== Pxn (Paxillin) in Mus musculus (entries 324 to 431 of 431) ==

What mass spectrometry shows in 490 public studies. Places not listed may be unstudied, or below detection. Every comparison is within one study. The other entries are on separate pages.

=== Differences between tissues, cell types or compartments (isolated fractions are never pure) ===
• TIS vs parental cell lysate, in Mus musculus T-cell blasts: 9.6-fold higher (n=3)
• thymus vs spleen, in Mus musculus: 2-fold higher (n=3)

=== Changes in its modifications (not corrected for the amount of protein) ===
• S106 phosphorylation (Q8VI36): insulin (100 nM, 10 min) vs no insulin, in control cells, in mouse 3T3-L1 adipocytes differentiated in culture: quantified only in control insulin (n=6)
• S106 phosphorylation (Q8VI36): insulin (100 nM, 10 min) vs no insulin, in MPQ-treated cells, in mouse 3T3-L1 adipocytes differentiated in culture: quantified only in MPQ insulin (n=4)
• S126 phosphorylation (Q8VI36): BCNU and auranofin (2 h) vs untreated, both stimulated with insulin, in 3T3-L1 adipocytes differentiated in culture from fibroblasts: 2.3-fold higher (n=4)
• S126 phosphorylation (Q8VI36): chronic insulin vs untreated, both insulin-stimulated, in mouse 3T3-L1 adipocytes differentiated in culture: 1.6-fold higher (n=4)
• S126 phosphorylation (Q8VI36): TNF vs untreated, both unstimulated, in mouse 3T3-L1 adipocytes differentiated in culture: 1.6-fold higher (n=4)
• S126 phosphorylation (Q8VI36): JAK2 V617F vs wild-type JAK2, both untreated, in mouse Ba/F3 pro-B cells expressing JAK2: 3-fold higher (n=4)
• S126 phosphorylation (Q8VI36): EPO vs untreated, wild-type JAK2, in mouse Ba/F3 pro-B cells expressing JAK2: 2.4-fold higher (n=4)
• S126 phosphorylation (Q8VI36): ruxolitinib and EPO vs EPO alone, wild-type JAK2, in mouse Ba/F3 pro-B cells expressing JAK2: 3-fold lower (n=4)
• S126 phosphorylation (Q8VI36): MEK inhibitor vs DMSO, in mouse Ba/F3 pro-B cells expressing JAK2 V617F: 1.9-fold lower (n=4)
• S126 phosphorylation (Q8VI36): 5 min of epiblast-like cell induction vs untreated, in mouse embryonic stem cells (E14TG2a) differentiated towards epiblast-like cells: 6.9-fold higher (n=4)
• S126 phosphorylation (Q8VI36): 30 min of epiblast-like cell induction vs untreated, in mouse embryonic stem cells (E14TG2a) differentiated towards epiblast-like cells: 14-fold higher (n=4)
• S126 phosphorylation (Q8VI36): 1 h of epiblast-like cell induction vs untreated, in mouse embryonic stem cells (E14TG2a) differentiated towards epiblast-like cells: 15-fold higher (n=4)
• S126 phosphorylation (Q8VI36): 72 h of epiblast-like cell induction vs untreated, in mouse embryonic stem cells (E14TG2a) differentiated towards epiblast-like cells: 3.6-fold higher (n=4)
• S126 phosphorylation (Q8VI36): 32 °C vs 37 °C, both in 350 mOsm/l medium, in quiescent primary lung fibroblasts from mice, grown to confluence in culture: 1.3-fold higher (n=2)
• S126 phosphorylation (Q8VI36): Fgfr2 lacking exon 18 vs full-length Fgfr2, in mouse NMuMG mammary epithelial cells stably expressing the indicated construct: quantified only in Fgfr2-dE18 (n=4)
• S126 phosphorylation (Q8VI36): Fgfr2 lacking exon 18 fused to Bicc1 vs full-length Fgfr2 fused to Bicc1, in mouse NMuMG mammary epithelial cells stably expressing the indicated construct: 1.9-fold higher (n=3)
• S130 phosphorylation (Q8VI36): BCNU and auranofin (2 h) vs untreated, both stimulated with insulin, in 3T3-L1 adipocytes differentiated in culture from fibroblasts: 2.3-fold higher (n=4)
• S130 phosphorylation (Q8VI36): LY2090314 (100 nM, 20 min) vs DMSO, in mouse 3T3-L1 adipocytes differentiated in culture: 1.7-fold lower (n=4)
• S130 phosphorylation (Q8VI36): chronic insulin vs untreated, both insulin-stimulated, in mouse 3T3-L1 adipocytes differentiated in culture: 1.6-fold higher (n=4)
• S130 phosphorylation (Q8VI36): TNF vs untreated, both unstimulated, in mouse 3T3-L1 adipocytes differentiated in culture: 1.7-fold higher (n=4)
• S130 phosphorylation (Q8VI36): JAK2 V617F vs wild-type JAK2, both untreated, in mouse Ba/F3 pro-B cells expressing JAK2: 3.4-fold higher (n=4)
• S130 phosphorylation (Q8VI36): EPO vs untreated, wild-type JAK2, in mouse Ba/F3 pro-B cells expressing JAK2: 2.4-fold higher (n=4)
• S130 phosphorylation (Q8VI36): ruxolitinib and EPO vs EPO alone, wild-type JAK2, in mouse Ba/F3 pro-B cells expressing JAK2: 3-fold lower (n=4)
• S130 phosphorylation (Q8VI36): MEK inhibitor vs DMSO, in mouse Ba/F3 pro-B cells expressing JAK2 V617F: 1.8-fold lower (n=4)
• S130 phosphorylation (Q8VI36): 30 min of epiblast-like cell induction vs untreated, in mouse embryonic stem cells (E14TG2a) differentiated towards epiblast-like cells: 12-fold higher (n=4)
• S130 phosphorylation (Q8VI36): 1 h of epiblast-like cell induction vs untreated, in mouse embryonic stem cells (E14TG2a) differentiated towards epiblast-like cells: 11-fold higher (n=4)
• S130 phosphorylation (Q8VI36): 72 h of epiblast-like cell induction vs untreated, in mouse embryonic stem cells (E14TG2a) differentiated towards epiblast-like cells: 3.6-fold higher (n=4)
• S130 phosphorylation (Q8VI36): 4OHT induction of cRAF-ErT2 (2 h) vs non-induced, both with DMSO, in Erk1-knockout, Erk2-null mouse embryonic stem cells expressing analogue-sensitive Erk2 Q103A and inducible cRAF-ErT2: 2-fold higher (n=3)
• S130 phosphorylation (Q8VI36): 32 °C vs 37 °C, both in 350 mOsm/l medium, in quiescent primary lung fibroblasts from mice, grown to confluence in culture: 1.3-fold higher (n=2)
• S130 phosphorylation (Q8VI36): Fgfr2 lacking exon 18 vs full-length Fgfr2, in mouse NMuMG mammary epithelial cells stably expressing the indicated construct: quantified only in Fgfr2-dE18 (n=4)
• S130 phosphorylation (Q8VI36): Fgfr2 lacking exon 18 fused to Bicc1 vs full-length Fgfr2 fused to Bicc1, in mouse NMuMG mammary epithelial cells stably expressing the indicated construct: 1.9-fold higher (n=3)
• S137 phosphorylation (Q8VI36): insulin (100 nM, 10 min) vs no insulin, in control cells, in mouse 3T3-L1 adipocytes differentiated in culture: 5-fold higher (n=6)
• S137 phosphorylation (Q8VI36): insulin (100 nM, 10 min) vs no insulin, in chronic insulin-treated cells, in mouse 3T3-L1 adipocytes differentiated in culture: 4.3-fold higher (n=4)
• S137 phosphorylation (Q8VI36): insulin (100 nM, 10 min) vs no insulin, in dexamethasone-treated cells, in mouse 3T3-L1 adipocytes differentiated in culture: 5.2-fold higher (n=4)
• S137 phosphorylation (Q8VI36): insulin (100 nM, 10 min) vs no insulin, in TNF-treated cells, in mouse 3T3-L1 adipocytes differentiated in culture: 14-fold higher (n=4); this study has 2 more such comparisons
• S137 phosphorylation (Q8VI36): human ULK1 re-expression vs vector control, both starved in HBSS, in ULK1/ULK2 double knockout mouse embryonic fibroblasts: 7.4-fold higher (n=5)
• S244 phosphorylation (Q8VI36): 72 h of epiblast-like cell induction vs untreated, in mouse embryonic stem cells (E14TG2a) differentiated towards epiblast-like cells: 3.7-fold lower (n=4)
• S258 phosphorylation (Q8VI36): insulin (100 nM, 10 min) vs no insulin, in control cells, in mouse 3T3-L1 adipocytes differentiated in culture: 1.8-fold higher (n=6)
• S258 phosphorylation (Q8VI36): insulin (100 nM, 10 min) vs no insulin, in MPQ-treated cells, in mouse 3T3-L1 adipocytes differentiated in culture: 1.9-fold higher (n=4)
• S258 phosphorylation (Q8VI36): chronic insulin vs untreated, both insulin-stimulated, in mouse 3T3-L1 adipocytes differentiated in culture: 1.6-fold higher (n=4)
• S258 phosphorylation (Q8VI36): TNF vs untreated, both insulin-stimulated, in mouse 3T3-L1 adipocytes differentiated in culture: 1.7-fold higher (n=4)
• S258 phosphorylation (Q8VI36): HBSS starvation (1 h) vs fed DMEM, in ULK1-re-expressing cells, in ULK1/ULK2 double knockout mouse embryonic fibroblasts: 1.7-fold lower (n=5)
• S258 phosphorylation (Q8VI36): 450 mOsm/l medium vs 350 mOsm/l control, both at 37 °C, in quiescent primary lung fibroblasts from mice, grown to confluence in culture: 1.7-fold higher (n=2)
• S258 phosphorylation (Q8VI36): 32 °C vs 37 °C, both in 350 mOsm/l medium, in quiescent primary lung fibroblasts from mice, grown to confluence in culture: 1.7-fold higher (n=2)
• S258 phosphorylation (Q8VI36): Fgfr2 lacking exon 18 overexpression vs GFP, in mouse NMuMG mammary epithelial cells stably expressing the indicated construct: 2.2-fold lower (n=4)
• S258 phosphorylation (Q8VI36): Fgfr2 lacking exon 18 vs full-length Fgfr2, in mouse NMuMG mammary epithelial cells stably expressing the indicated construct: 2.3-fold lower (n=4)
• S258 phosphorylation (Q8VI36): Fgfr2 lacking exon 18 fused to Bicc1 vs full-length Fgfr2 fused to Bicc1, in mouse NMuMG mammary epithelial cells stably expressing the indicated construct: 4.3-fold lower (n=3)
• S260 phosphorylation (UID72948): 0.1 Gy X-rays vs unirradiated, 0.5 h after irradiation, in mouse IB10 embryonic stem cells: 1.9-fold lower (n=6)
• S261 phosphorylation (Q8VI36): HBSS starvation (1 h) vs fed DMEM, in ULK1-re-expressing cells, in ULK1/ULK2 double knockout mouse embryonic fibroblasts: 2-fold lower (n=5)
• S261 phosphorylation (Q8VI36): 6 h of epiblast-like cell induction vs untreated, in mouse embryonic stem cells (E14TG2a) differentiated towards epiblast-like cells: quantified only in 6 h (n=4)
• S261 phosphorylation (Q8VI36): Fgfr2 lacking exon 18 vs full-length Fgfr2, in mouse NMuMG mammary epithelial cells stably expressing the indicated construct: 2.8-fold lower (n=4)
• S272 phosphorylation (Q8VI36): 32 °C vs 37 °C, both in 350 mOsm/l medium, in quiescent primary lung fibroblasts from mice, grown to confluence in culture: 1.9-fold higher (n=2)
• S302 phosphorylation (Q8VI36): chronic insulin vs untreated, both insulin-stimulated, in mouse 3T3-L1 adipocytes differentiated in culture: 1.9-fold higher (n=4)
• S302 phosphorylation (Q8VI36): HBSS starvation (1 h) vs fed DMEM, in ULK1-re-expressing cells, in ULK1/ULK2 double knockout mouse embryonic fibroblasts: 2.5-fold lower (n=5)
• S303 phosphorylation (Q8VI36): 450 mOsm/l medium vs 350 mOsm/l control, both at 37 °C, in quiescent primary lung fibroblasts from mice, grown to confluence in culture: 1.4-fold lower (n=2)
• S303 phosphorylation (Q8VI36): 32 °C vs 37 °C, both in 350 mOsm/l medium, in quiescent primary lung fibroblasts from mice, grown to confluence in culture: 1.6-fold higher (n=2)
• S322 phosphorylation (Q8VI36): chronic insulin vs untreated, both insulin-stimulated, in mouse 3T3-L1 adipocytes differentiated in culture: 1.9-fold higher (n=4)
• S322 phosphorylation (Q8VI36): JAK2 V617F vs wild-type JAK2, both untreated, in mouse Ba/F3 pro-B cells expressing JAK2: 2-fold higher (n=4)
• S322 phosphorylation (Q8VI36): 32 °C vs 37 °C, both in 350 mOsm/l medium, in quiescent primary lung fibroblasts from mice, grown to confluence in culture: 1.5-fold higher (n=2)
• S340 phosphorylation (Q8VI36): dexamethasone vs untreated, both insulin-stimulated, in mouse 3T3-L1 adipocytes differentiated in culture: 2.2-fold higher (n=4)
• S340 phosphorylation (Q8VI36): TNF vs untreated, both insulin-stimulated, in mouse 3T3-L1 adipocytes differentiated in culture: 1.8-fold higher (n=4)
• S340 phosphorylation (Q8VI36): dexamethasone vs untreated, both unstimulated, in mouse 3T3-L1 adipocytes differentiated in culture: 2.6-fold higher (n=4)
• S340 phosphorylation (Q8VI36): TNF vs untreated, both unstimulated, in mouse 3T3-L1 adipocytes differentiated in culture: 1.9-fold higher (n=4)
• S340 phosphorylation (Q8VI36): antimycin A vs untreated, both unstimulated, in mouse 3T3-L1 adipocytes differentiated in culture: 2.2-fold higher (n=4)
• S340 phosphorylation (Q8VI36): Ybx1 shRNA knockdown vs non-targeting shRNA, in mouse Ba/F3 pro-B cells expressing JAK2 V617F: 1.5-fold lower (n=4)
• S340 phosphorylation (Q8VI36): HBSS starvation (1 h) vs fed DMEM, in ULK1-re-expressing cells, in ULK1/ULK2 double knockout mouse embryonic fibroblasts: 2.1-fold lower (n=5)
• S533 phosphorylation (Q8VI36): 450 mOsm/l medium vs 350 mOsm/l control, both at 37 °C, in quiescent primary lung fibroblasts from mice, grown to confluence in culture: 1.6-fold higher (n=2)
• S83 phosphorylation (Q8VI36): insulin stimulation vs no insulin, both untreated, in 3T3-L1 adipocytes differentiated in culture from fibroblasts: 3.3-fold higher (n=4)
• S83 phosphorylation (Q8VI36): insulin (100 nM, 10 min) vs no insulin, in control cells, in mouse 3T3-L1 adipocytes differentiated in culture: 3.8-fold higher (n=6)
• S83 phosphorylation (Q8VI36): insulin (100 nM, 10 min) vs no insulin, in dexamethasone-treated cells, in mouse 3T3-L1 adipocytes differentiated in culture: 3.6-fold higher (n=4)
• S83 phosphorylation (Q8VI36): insulin (100 nM, 10 min) vs no insulin, in TNF-treated cells, in mouse 3T3-L1 adipocytes differentiated in culture: 2.4-fold higher (n=4)
• S83 phosphorylation (Q8VI36): insulin (100 nM, 10 min) vs no insulin, in MPQ-treated cells, in mouse 3T3-L1 adipocytes differentiated in culture: 3.8-fold higher (n=4); this study has 2 more such comparisons
• S83 phosphorylation (Q8VI36): JAK2 V617F vs wild-type JAK2, both untreated, in mouse Ba/F3 pro-B cells expressing JAK2: 1.9-fold higher (n=4)
• S83 phosphorylation (Q8VI36): EPO vs untreated, wild-type JAK2, in mouse Ba/F3 pro-B cells expressing JAK2: 3.7-fold higher (n=4)
• S83 phosphorylation (Q8VI36): ruxolitinib and EPO vs EPO alone, wild-type JAK2, in mouse Ba/F3 pro-B cells expressing JAK2: 4.5-fold lower (n=4)
• S83 phosphorylation (Q8VI36): 72 h of epiblast-like cell induction vs untreated, in mouse embryonic stem cells (E14TG2a) differentiated towards epiblast-like cells: 3.2-fold lower (n=4)
• S83 phosphorylation (Q8VI36): 4OHT induction of cRAF-ErT2 (2 h) vs non-induced, both with DMSO, in Erk1-knockout, Erk2-null mouse embryonic stem cells expressing analogue-sensitive Erk2 Q103A and inducible cRAF-ErT2: 1.6-fold higher (n=3)
• S83 phosphorylation (Q8VI36): pilocarpine-induced status epilepticus vs mock treatment, both 4 h after, diazepam given to both, in hippocampus of adult male C57BL/6N mice: 2-fold higher (n=4)
• S83 phosphorylation (Q8VI36): pilocarpine-induced status epilepticus vs mock treatment, both 24 h after, diazepam given to both, in hippocampus of adult male C57BL/6N mice: 1.6-fold higher (n=4)
• S83 phosphorylation (Q8VI36): day 3 vs day 1 after plating, Erk1 R84H, in mouse NIH3T3 cell clones stably expressing human Erk1: 7-fold lower (n=3)
• S83 phosphorylation (Q8VI36): Fgfr2 lacking exon 18 overexpression vs GFP, in mouse NMuMG mammary epithelial cells stably expressing the indicated construct: 1.9-fold higher (n=4)
• S83 phosphorylation (Q8VI36): Fgfr2 lacking exon 18 vs full-length Fgfr2, in mouse NMuMG mammary epithelial cells stably expressing the indicated construct: 1.5-fold higher (n=4)
• S89 phosphorylation (Q8VI36): chronic insulin vs untreated, both insulin-stimulated, in mouse 3T3-L1 adipocytes differentiated in culture: 6.9-fold lower (n=4)
• T132 phosphorylation (Q8VI36): insulin (100 nM, 10 min) vs no insulin, in MPQ-treated cells, in mouse 3T3-L1 adipocytes differentiated in culture: 8.5-fold higher (n=4)
• T263 phosphorylation (Q8VI36): chronic insulin vs untreated, both insulin-stimulated, in mouse 3T3-L1 adipocytes differentiated in culture: 2-fold higher (n=4)
• T263 phosphorylation (Q8VI36): dexamethasone vs untreated, both insulin-stimulated, in mouse 3T3-L1 adipocytes differentiated in culture: 2.2-fold higher (n=4)
• T263 phosphorylation (Q8VI36): TNF vs untreated, both insulin-stimulated, in mouse 3T3-L1 adipocytes differentiated in culture: 1.7-fold higher (n=4)
• T263 phosphorylation (Q8VI36): antimycin A vs untreated, both insulin-stimulated, in mouse 3T3-L1 adipocytes differentiated in culture: 1.9-fold higher (n=4)
• T263 phosphorylation (Q8VI36): dexamethasone vs untreated, both unstimulated, in mouse 3T3-L1 adipocytes differentiated in culture: 1.9-fold higher (n=4)
• Y118 phosphorylation (Q8VI36): chronic insulin vs untreated, both insulin-stimulated, in mouse 3T3-L1 adipocytes differentiated in culture: 3-fold higher (n=4)
• Y118 phosphorylation (Q8VI36): dexamethasone vs untreated, both insulin-stimulated, in mouse 3T3-L1 adipocytes differentiated in culture: 1.7-fold higher (n=4)
• Y118 phosphorylation (Q8VI36): TCR stimulation (120 s) vs unstimulated, in short-term expanded primary CD4+ T cells from mouse lymph nodes and spleen: 2.3-fold higher (n=3)
• Y118 phosphorylation (Q8VI36): 450 mOsm/l medium vs 350 mOsm/l control, both at 37 °C, in quiescent primary lung fibroblasts from mice, grown to confluence in culture: 2-fold higher (n=2)
• Y118 phosphorylation (Q8VI36): Fgfr2 lacking exon 18 overexpression vs GFP, in mouse NMuMG mammary epithelial cells stably expressing the indicated construct: 2-fold lower (n=4)
• Y118 phosphorylation (Q8VI36): Fgfr2 lacking exon 18 vs full-length Fgfr2, in mouse NMuMG mammary epithelial cells stably expressing the indicated construct: 2.1-fold lower (n=4)
• Y118 phosphorylation (Q8VI36): Fgfr2 lacking exon 18 fused to Bicc1 vs full-length Fgfr2 fused to Bicc1, in mouse NMuMG mammary epithelial cells stably expressing the indicated construct: 2.4-fold lower (n=3)
• Y409 phosphotyrosine (Q8VI36): Fgfr2 lacking exon 18 vs full-length Fgfr2, in mouse NMuMG mammary epithelial cells stably expressing the indicated construct: 3.1-fold higher (n=3)
• Y419 phosphotyrosine (Q8VI36): Fgfr2 lacking exon 18 vs full-length Fgfr2, in mouse NMuMG mammary epithelial cells stably expressing the indicated construct: 2.4-fold higher (n=3)
• Y468 phosphotyrosine (Q8VI36): Fgfr2 lacking exon 18 vs full-length Fgfr2, in mouse NMuMG mammary epithelial cells stably expressing the indicated construct: 2.9-fold higher (n=3)
• Y522 phosphotyrosine (Q8VI36): Fgfr2 lacking exon 18 vs full-length Fgfr2, in mouse NMuMG mammary epithelial cells stably expressing the indicated construct: 2.1-fold lower (n=3)
• Y76 phosphotyrosine (Q8VI36): Fgfr2 lacking exon 18 vs full-length Fgfr2, in mouse NMuMG mammary epithelial cells stably expressing the indicated construct: 7.6-fold lower (n=3)
• Y88 phosphorylation (Q8VI36): insulin (100 nM, 10 min) vs no insulin, in control cells, in mouse 3T3-L1 adipocytes differentiated in culture: 3.6-fold higher (n=6)
• Y88 phosphorylation (Q8VI36): insulin (100 nM, 10 min) vs no insulin, in dexamethasone-treated cells, in mouse 3T3-L1 adipocytes differentiated in culture: 3.5-fold higher (n=4)
• Y88 phosphorylation (Q8VI36): insulin (100 nM, 10 min) vs no insulin, in MPQ-treated cells, in mouse 3T3-L1 adipocytes differentiated in culture: 3.6-fold higher (n=4)
• Y88 phosphorylation (Q8VI36): insulin (100 nM, 10 min) vs no insulin, in antimycin A-treated cells, in mouse 3T3-L1 adipocytes differentiated in culture: 2.2-fold higher (n=4)
• Y88 phosphotyrosine (Q8VI36): Fgfr2 lacking exon 18 vs full-length Fgfr2, in mouse NMuMG mammary epithelial cells stably expressing the indicated construct: 25-fold lower (n=3)